Macaca mulatta SERPINB1 – Leukocyte elastase inhibitor [A0A1D5RIS2]

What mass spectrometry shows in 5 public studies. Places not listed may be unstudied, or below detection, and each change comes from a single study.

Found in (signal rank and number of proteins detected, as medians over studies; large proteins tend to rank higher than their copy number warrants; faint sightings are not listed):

  pancreas; rank 510 of 5300 (1 study)
  lung; rank 590 of 6200 (1 study)
  adrenal gland; rank 740 of 7100 (1 study)
  femoral vein; rank 600 of 3300 (1 study)
  femoral artery; rank 660 of 3500 (1 study)
  spleen; rank 890 of 6400 (1 study)
  carotid artery; rank 850 of 4500 (1 study)
  aortic arch; rank 940 of 4800 (1 study)
  uterus; rank 980 of 4800 (1 study)
  pituitary gland; rank 1300 of 7200 (1 study)
  duodenum; rank 1200 of 5900 (1 study)
  skin of back; rank 1200 of 5300 (1 study)
  thyroid gland; rank 1200 of 5000 (1 study)
  seminal plasma; rank 670 of 1600 (1 study)
  ileocecum; rank 1200 of 5300 (1 study)
  cecum; rank 1400 of 6500 (1 study)
  cerebrospinal fluid; rank 490 of 750 (1 study)
  stomach; rank 1500 of 6600 (1 study)
  fallopian tube; rank 1500 of 6400 (1 study)
  heart; rank 1100 of 3300 (1 study)
  ovary; rank 1300 of 4400 (1 study)
  facial skin; rank 1100 of 3400 (1 study)
  thymus; rank 1600 of 6800 (1 study)
  hypothalamus; rank 1900 of 6100 (1 study)
  frontal pole; rank 1900 of 6000 (1 study)
  liver; rank 1700 of 4900 (1 study)
  hippocampus; rank 1900 of 5800 (1 study)
  kidney; rank 2100 of 5900 (1 study)
  superior temporal gyrus; rank 2300 of 6000 (1 study)
  supramarginal gyrus; rank 2400 of 6200 (1 study)

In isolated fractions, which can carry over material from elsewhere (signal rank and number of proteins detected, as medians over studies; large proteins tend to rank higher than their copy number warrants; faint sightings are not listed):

  amniotic fluid, depleted of abundant proteins; rank 230 of 1300 (1 study)

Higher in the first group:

  albumin-depleted amniotic fluid from pregnant rhesus macaques | gestation day 110 vs day 85 | 2x (n=7)
  albumin-depleted amniotic fluid from pregnant rhesus macaques | gestation day 135 vs day 85 | 2.4x (n=7)

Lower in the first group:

  lens nucleus of female rhesus macaques | water-insoluble vs water-soluble fraction, old | 4.3x (n=4)